== OMD, Osteomodulin, Equus caballus [F6ZRQ3] ==

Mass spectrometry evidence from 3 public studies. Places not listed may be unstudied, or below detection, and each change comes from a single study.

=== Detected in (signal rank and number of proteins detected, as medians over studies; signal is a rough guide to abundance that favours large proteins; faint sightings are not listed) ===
articular cartilage	#400 of 3000 (1 study)
synovial fluid	#230 of 670 (1 study)
common digital extensor tendon	#1100 of 3800 (1 study)
superficial digital flexor tendon	#1500 of 4600 (1 study)
deep digital flexor tendon	#2000 of 3900 (1 study)

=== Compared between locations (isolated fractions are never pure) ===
Equus caballus | deep digital flexor tendon vs common digital extensor tendon | 1.9-fold lower (n=19)
Equus caballus | superficial digital flexor tendon vs common digital extensor tendon | 1.8-fold lower (n=19)